== HexCer 18:1;O2/23:0 ==

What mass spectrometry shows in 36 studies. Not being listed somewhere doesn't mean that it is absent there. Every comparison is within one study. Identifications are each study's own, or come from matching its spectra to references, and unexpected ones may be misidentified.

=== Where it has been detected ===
- blood plasma (Homo sapiens); 6 studies
- liver (Mus musculus); 6 studies
- Th17 cells (Homo sapiens); 2 studies
- brain (Mus musculus); 2 studies
- ear skin (Mus musculus); 2 studies
- medulla (Mus musculus); 2 studies
- pons (Mus musculus); 2 studies
- thalamus (Mus musculus); 2 studies
- blood plasma (Mus musculus); 2 studies
- blood serum (Bos taurus); 1 study
- Angus cells (Canis lupus familiaris); 1 study
- Bliley cells (Canis lupus familiaris); 1 study
- C2 cells (Canis lupus familiaris); 1 study
- CML10C2 cells (Canis lupus familiaris); 1 study
- CMT27 cells (Canis lupus familiaris); 1 study
- D17 cells (Canis lupus familiaris); 1 study
- Den-HSA cells (Canis lupus familiaris); 1 study
- OS24 cells (Canis lupus familiaris); 1 study
- PARKS cells (Canis lupus familiaris); 1 study
- Tyler1 cells (Canis lupus familiaris); 1 study
- Tyler2 cells (Canis lupus familiaris); 1 study
- HEK293 cells (Homo sapiens); 1 study
- breast milk (Homo sapiens); 1 study
- melanoma xenograft tumor (Homo sapiens with Mus musculus); 1 study
- bone (Homo sapiens); 1 study
- superior frontal white matter (Homo sapiens); 1 study
- superior parietal white matter (Homo sapiens); 1 study
- A375 cells (Homo sapiens); 1 study
- hippocampus (Homo sapiens); 1 study
- feces (Homo sapiens); 1 study
- MIA PaCa-2 cells (Homo sapiens); 1 study
- blood (Homo sapiens); 1 study
- RCC4 cells (Homo sapiens); 1 study
- brain (Mesocricetus auratus); 1 study
- C2C12 cells (Mus musculus); 1 study
- adrenal gland (Mus musculus); 1 study
- brown adipose tissue (Mus musculus); 1 study
- eye (Mus musculus); 1 study
- kidney (Mus musculus); 1 study
- skeletal muscle (Mus musculus); 1 study
- small intestine (Mus musculus); 1 study
- cerebral cortex (Mus musculus); 1 study
- cerebellum (Mus musculus); 1 study
- hippocampus (Mus musculus); 1 study
- hypothalamus (Mus musculus); 1 study
- midbrain (Mus musculus); 1 study
- olfactory bulb (Mus musculus); 1 study
- basal ganglia (Mus musculus); 1 study
- lung airways (Mus musculus); 1 study
- inguinal adipose tissue (Mus musculus); 1 study
- perigonadal adipose tissue (Mus musculus); 1 study
- lung (Mus musculus); 1 study
- heart (Mus musculus); 1 study
- liver tumor (Mus musculus); 1 study
- liver (Rattus norvegicus); 1 study

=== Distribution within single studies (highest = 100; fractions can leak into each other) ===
- Mus musculus: medulla 100, pons 87, thalamus 70, cerebellum 64, down to olfactory bulb 12

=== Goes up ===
- lauric acid-rich diet vs normal chow, both with vehicle, in plasma of female mice with experimental autoimmune encephalomyelitis: 2.1x (n=9)
- Fads2 knockout vs wild type, in liver of 8-10 week old male C57BL/6J mice: 1.5x (n=3)
- chronic 10% CCl4 vs olive oil control, in liver of adult male mice: 2.7x (n=6)

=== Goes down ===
- long-chain triglyceride ketogenic diet vs control diet, in plasma of mice bearing A375 human melanoma xenografts: 1.7x (n=11)
- long-chain triglyceride ketogenic diet vs control diet, in plasma of mice bearing WM3000 human melanoma xenografts: 1.6x (n=12)
- LCT-MCT ketogenic diet vs control diet, in plasma of mice bearing WM3000 human melanoma xenografts: 1.5x (n=12)
- long-chain triglyceride ketogenic diet vs control diet, in plasma of mice bearing WM47 human melanoma xenografts: 2.1x (n=7)
- myriocin vs no myriocin, both on trans unsaturated fat high-fat diet, in blood plasma of Ldlr-/- mice fed a high-fat diet: 1.6x (n=10)
- colorectal cancer vs healthy controls, in human feces: 3x (n=30)

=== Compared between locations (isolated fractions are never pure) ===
- cerebellum vs cerebral cortex, in brain regions of 92-week-old wild-type C57BL/6N mice: 2x higher (n=16)
- olfactory bulb vs cerebral cortex, in brain regions of 92-week-old wild-type C57BL/6N mice: 1.6x lower (n=15)